**Mus musculus Ergic2 Endoplasmic reticulum-Golgi intermediate compartment protein 2 [Q9CR89]**

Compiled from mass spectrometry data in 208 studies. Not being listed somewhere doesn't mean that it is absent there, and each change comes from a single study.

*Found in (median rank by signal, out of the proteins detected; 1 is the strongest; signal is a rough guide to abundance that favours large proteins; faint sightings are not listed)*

- blood myeloid cells — rank 660 of 6000 (1 study)
- pancreas — rank 1500 of 7000 (3 studies, 1500 to 1700)
- mIMCD3 cells — rank 1700 of 5400 (1 study)
- kidney tubules — rank 1900 of 6600 (1 study)
- Hepa 1-6 cells — rank 2200 of 7800 (1 study)
- round spermatids — rank 2000 of 6100 (2 studies, 1800 to 2200)
- MIN6 cells — rank 2000 of 5600 (2 studies, 1400 to 2500)
- GT1-7 cells — rank 1700 of 3700 (1 study)
- liver-recruited macrophages — rank 2000 of 4600 (1 study)
- testis — rank 2700 of 8400 (3 studies, 2700 to 7400)
- oocytes and preimplantation embryos — rank 1600 of 2600 (1 study)
- ML-1 cells — rank 2800 of 7000 (1 study)
- pericytes — rank 2400 of 5000 (1 study)
- spermatocytes — rank 2800 of 7000 (1 study)
- forebrain excitatory neurons — rank 2300 of 4700 (1 study)
- pancreatic islets — rank 2900 of 7200 (4 studies, 1700 to 3800)
- Th17 cells — rank 2700 of 6000 (1 study)
- γδT17 cells — rank 2700 of 6100 (1 study)
- spinal cord macrophages — rank 3300 of 8400 (1 study)
- hepatocytes — rank 3100 of 7100 (2 studies, 2600 to 3500)
- MII oocytes — rank 2600 of 5200 (2 studies, 2600 to 2700)
- cultured microglia — rank 3100 of 7000 (1 study)
- splenic red pulp macrophages — rank 2900 of 6400 (1 study)
- Hoxb8-derived neutrophils — rank 2300 of 3900 (1 study)
- late 1-cell embryo — rank 2700 of 5200 (2 studies, 2600 to 2800)
- fibroblasts — rank 3300 of 7900 (1 study)
- late 2-cell embryo — rank 2700 of 5200 (2 studies, 2600 to 2800)
- MH22a cells — rank 3000 of 6300 (1 study)
- BV-2 cells — rank 3400 of 8100 (1 study)
- dorsal root ganglion — rank 3300 of 7900 (3 studies, 2800 to 3600)
- oocytes — rank 2300 of 3700 (1 study)
- visceral adipose tissue — rank 3600 of 8700 (1 study)
- primary neurons — rank 3700 of 9200 (1 study)
- sperm — rank 2500 of 4200 (3 studies, 1100 to 2800)
- spinal cord neural stem cells — rank 2900 of 5400 (1 study)
- mesangial cells — rank 2400 of 3500 (1 study)
- embryonic fibroblasts — rank 3400 of 6700 (15 studies, middle half 3100 to 3900)
- ileum — rank 3200 of 6100 (1 study)
- microglia — rank 3500 of 7200 (4 studies, 2800 to 6700)
- subcutaneous adipose tissue — rank 3900 of 8700 (1 study)
- hippocampus — rank 3700 of 7700 (3 studies, 860 to 4500)
- MutuDC cells — rank 3400 of 6400 (1 study)
- Hoxb8 progenitor cells — rank 3000 of 4800 (1 study)
- retina — rank 3700 of 7300 (3 studies, 3400 to 4000)
- cortical GFP-negative cells — rank 2900 of 4700 (1 study)
- colon epithelial cells — rank 3700 of 7300 (2 studies, 3200 to 4200)
- spinal cord stem cell cultures — rank 3100 of 4900 (1 study)
- hepatoma cells — rank 4100 of 8600 (1 study)
- Paneth cells (Mus musculus with Salmonella enterica) — rank 3000 of 4600 (1 study)
- cortical neurons — rank 3600 of 6500 (2 studies, 3500 to 3700)
- brain — rank 3900 of 7700 (6 studies, 3100 to 6200)
- small intestine — rank 3700 of 6900 (1 study)
- kidney — rank 3700 of 6800 (9 studies, middle half 3200 to 4500)
- embryonic stem cells — rank 3700 of 6800 (9 studies, middle half 3100 to 4100)
- proximal colon — rank 3500 of 5900 (1 study)
- primary myoblasts — rank 3200 of 5000 (2 studies, 2700 to 3800)
- pancreatic epithelial cells — rank 3400 of 5400 (1 study)
- neural retina — rank 3600 of 6200 (2 studies, 3300 to 3900)
- peritoneal macrophages — rank 3800 of 6800 (1 study)
- ovary — rank 3800 of 6900 (2 studies, 3700 to 4000)
- hematopoietic progenitor cells — rank 3800 of 6600 (1 study)
- colon — rank 4400 of 8800 (3 studies, 4100 to 6200)
- calvarial osteoblasts — rank 3300 of 4800 (1 study)
- liver — rank 3700 of 6100 (28 studies, middle half 3100 to 4400)
- distal colon — rank 3700 of 6000 (1 study)
- Ba/F3 cells — rank 3400 of 4900 (1 study)
- MEF cells — rank 3500 of 5100 (1 study)
- B16 cells — rank 3600 of 5600 (1 study)
- spermatogonia — rank 4100 of 7300 (1 study)
- small cell lung cancer cells — rank 3700 of 5700 (1 study)
- colon epithelium (Mus musculus with Citrobacter rodentium) — rank 3900 of 6300 (1 study)
- CD8+ T cells — rank 4100 of 7100 (5 studies, 3400 to 4800)
- LM3 cells — rank 3700 of 5800 (1 study)
- kidney glomerulus — rank 4600 of 8800 (1 study)
- bEnd.3 cells — rank 3700 of 5600 (1 study)
- neural stem cells — rank 3900 of 6200 (2 studies, 2300 to 5500)
- hippocampal neurons — rank 4400 of 8000 (1 study)
- brown adipose tissue — rank 4100 of 7000 (2 studies, 4100 to 4200)
- brain endothelial cells — rank 3700 of 5500 (3 studies, 2800 to 4500)
- J774A.1 cells — rank 3900 of 5900 (1 study)
- E0771 cells — rank 3900 of 6000 (1 study)
- cardiomyocytes — rank 3800 of 5500 (1 study)
- NIH-3T3 cells — rank 4200 of 6800 (3 studies, 2100 to 4500)
- preosteoclasts — rank 3800 of 5600 (1 study)
- intestinal epithelial cells — rank 4400 of 7300 (1 study)
- thoracic aorta — rank 4600 of 7900 (1 study)
- muscle stem cells — rank 4300 of 6900 (1 study)
- cerebellum — rank 3900 of 5700 (2 studies, 3800 to 4000)
- astrocytes — rank 4100 of 6200 (1 study)
- tenocytes — rank 4100 of 6200 (1 study)
- bone marrow-derived macrophages — rank 4200 of 6300 (5 studies, 3800 to 5000)
- subcutaneous white adipose tissue — rank 4400 of 6900 (2 studies, 3300 to 5400)
- B16-F10 cells — rank 4600 of 7400 (1 study)
- Th2 cells — rank 4500 of 7100 (1 study)
- cardiac outflow tract — rank 4300 of 6200 (1 study)
- anterior presomitic mesoderm — rank 4700 of 7500 (1 study)
- lung — rank 4800 of 7700 (6 studies, 3500 to 6000)
- pancreatic cancer cells — rank 4600 of 7100 (1 study)
- lung fibroblasts — rank 4700 of 7100 (1 study)
- thymus — rank 5000 of 7900 (2 studies, 4600 to 5300)
- cerebral cortex — rank 5000 of 7800 (2 studies, 4400 to 5500)
- posterior presomitic mesoderm — rank 4800 of 7400 (1 study)
- stomach — rank 4900 of 7700 (3 studies, 4600 to 5200)
- somites — rank 4900 of 7500 (1 study)
- blood progenitor cells — rank 5200 of 8300 (1 study)
- IMG microglial cells — rank 5000 of 7700 (2 studies, 4700 to 5400)
- sciatic nerve — rank 4900 of 7200 (2 studies)
- T cells — rank 5100 of 7400 (1 study)
- CD4+ T cells — rank 5000 of 7400 (2 studies, 4800 to 5200)
- activated B cells — rank 5200 of 7800 (2 studies, 4800 to 5600)
- spleen — rank 5400 of 8100 (3 studies, 3200 to 5800)
- intestine — rank 5500 of 8000 (1 study)
- thalamus — rank 5800 of 8800 (1 study)
- glomeruli — rank 6800 of 9700 (1 study)

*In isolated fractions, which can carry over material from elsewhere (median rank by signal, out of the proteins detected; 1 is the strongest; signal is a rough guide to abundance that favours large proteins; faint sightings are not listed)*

- adipocytes, extracellular vesicles — rank 450 of 1800 (1 study)
- brain, extracellular vesicles — rank 740 of 3700 (1 study)
- mesothelial cells, membranes — rank 1200 of 6000 (1 study)
- small intestinal epithelial cells, membranes — rank 1500 of 6400 (1 study)
- bone marrow, membranes — rank 1900 of 8900 (1 study)
- liver, cytoplasm — rank 2000 of 6600 (1 study)

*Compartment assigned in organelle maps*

- endoplasmic reticulum and golgi apparatus — E14TG2a cells
- endoplasmic reticulum-golgi intermediate compartment and cis-golgi — cortical neurons

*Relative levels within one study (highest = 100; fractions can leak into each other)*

- late 1-cell embryo 100, MII oocytes 97, late 2-cell embryo 92, 4-cell embryo 83, down to morula 49
- dorsal root ganglion 100, paw skin 50, dorsal spinal cord 46, sciatic nerve 37
- fractions of 4T1 cells: 2800 g pellet 100, motile vesicles 83, blebbisomes 44, large extracellular vesicles 36, down to small extracellular vesicles 34

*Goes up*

- primary B cells from mouse lymph nodes, activated in culture | LPS + IL-4 stimulation vs naive | 7.3-fold (n=3)
- B cells purified from lymph nodes of adult C57BL/6 mice | anti-CD40 + IL-4 (40 h) vs naive | 1.9-fold (n=3)
- B cells purified from lymph nodes of adult C57BL/6 mice | anti-IgM + anti-CD40 + IL-4 (40 h) vs naive | 1.8-fold (n=3)
- B cells purified from lymph nodes of adult C57BL/6 mice | anti-IgM + IL-4 (40 h) vs naive | 2.1-fold (n=3)
- cytoplasmic fraction of bone marrow cells from INR leukemic mice co-cultured with bone marrow endothelial cells | Compound 27 Elovl1 inhibitor (5 days) vs vehicle | 1.8-fold (n=3)
- membrane fraction of bone marrow cells from INR leukemic mice co-cultured with bone marrow endothelial cells | Compound 27 Elovl1 inhibitor (7 days) vs vehicle | 1.6-fold (n=3)
- primary CD4+ T cells from mice transduced with an empty vector | CD3/CD28 activation for 48 h vs non-stimulated, empty vector | 1.6-fold (n=4)
- mouse embryonic fibroblasts and early iPSC colonies during reprogramming with Yamanaka factors | CYLD-deficient vs wild-type, day 3 of reprogramming | 1.9-fold (n=3)
- neutrophils differentiated from mouse Hoxb8 cells for 4 days vs mouse Hoxb8 cell-derived progenitors, before differentiation | day 4 neutrophils vs day 0 progenitors, control cells | 1.6-fold (n=3)
- cytoplasmic fraction of livers from 3-month-old C57BL/6 mice | hepatocyte Atg7 knockout with p62 T352A vs control | 3.6-fold
- lung tissue of mice | bleomycin vs saline, in Vcan heterozygous mice | 2.2-fold (n=3)
- CD11b-positive microglia isolated from cerebrum of mice | APP NL-G-F knock-in vs wild type, 12 months old | 1.7-fold (n=3)
- sorted male germ cells from mouse testis | zygotene vs leptotene spermatocytes | 2-fold (n=3)

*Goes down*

- adipocyte-derived extracellular vesicles from epididymal white adipose tissue of male C57BL/6J mice, isolated by ultracentrifugation | obese vs lean mice, ultracentrifugation-isolated AdEVs | 1.7-fold (n=4)
- brain of C57BL/6J mice | 4 weeks vs 1 week of age | 2.1-fold (n=9)
- mouse embryonic stem cells (E14TG2a) differentiated towards epiblast-like cells | 48 h of epiblast-like cell induction vs untreated | 1.9-fold (n=4)
- mouse embryonic stem cells (E14TG2a) differentiated towards epiblast-like cells | 72 h of epiblast-like cell induction vs untreated | 2-fold (n=4)
- mouse E14Tg2a embryonic stem cells | serum/LIF steady state vs 2iL ground state | 1.6-fold (n=3)
- mouse E14Tg2a embryonic stem cells | epiblast-like stem cells (72 h) vs 2iL ground state | 2.4-fold (n=3)
- mouse E14Tg2a embryonic stem cells | 2iL to serum/LIF for 3 days vs 2iL | 1.7-fold (n=3)
- mouse embryonic stem cell-derived gastruloids | 96 h vs 0 h | 1.9-fold (n=3)
- kidney of C57BL/6J mice | 4 weeks vs 1 week of age | 1.5-fold (n=10)
- cytoplasmic fraction of livers from 3-month-old C57BL/6 mice | hepatocyte-specific Atg7 knockout vs control | 2.8-fold
- back skin of adult mice | imiquimod with vehicle gel vs vehicle gel only | 1.8-fold (n=6)

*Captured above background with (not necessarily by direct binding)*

- acyl-biotin exchange pull-downs from immortalized mouse bone marrow-derived macrophages | hydroxylamine-treated vs no-hydroxylamine control, untreated cells | quantified only in untreated HA+ (n=3)
- acyl-biotin exchange pull-downs from immortalized mouse bone marrow-derived macrophages | hydroxylamine-treated vs no-hydroxylamine control, LPS-stimulated cells | quantified only in LPS HA+ (n=3)

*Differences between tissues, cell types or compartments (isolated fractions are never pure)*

- extracellular vesicles from mouse 4T1 breast cancer cells | MoVes vs small EVs | 2.8-fold higher (n=3)
- extracellular vesicles from mouse 4T1 breast cancer cells | MoVes vs large EVs | 2-fold higher (n=3)
- Mus musculus | dorsal spinal cord vs dorsal root ganglia | 2-fold lower (n=6)
- Mus musculus | liver vs brain | 1.5-fold higher (n=2)
- Mus musculus | pDC vs cDC2 | 1.6-fold higher (n=4)
- Mus musculus | podocytes vs endothelial cells | 1.6-fold higher (n=5)

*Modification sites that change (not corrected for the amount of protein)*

- T154 O-GalNAc glycosylation (Q9CR89): submandibular gland of six-month-old female mice | Galnt3 knockout vs wild type | 2.3-fold lower (n=2)
- T154 O-GalNAc glycosylation (Q9CR89): submandibular gland of six-month-old male mice | Galnt3 knockout vs wild type | 1.5-fold lower (n=2)